## NCU07153, Glutamate carboxypeptidase in Neurospora crassa

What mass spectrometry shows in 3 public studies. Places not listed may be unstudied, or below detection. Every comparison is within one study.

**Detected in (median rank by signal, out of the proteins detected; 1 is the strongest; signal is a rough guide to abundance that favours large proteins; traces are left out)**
• conidia — no. 180 of 3600 (1 study)
• mycelium — no. 240 of 3600 (1 study)
• cultured cells — no. 230 of 3200 (2 studies, 120 to 340)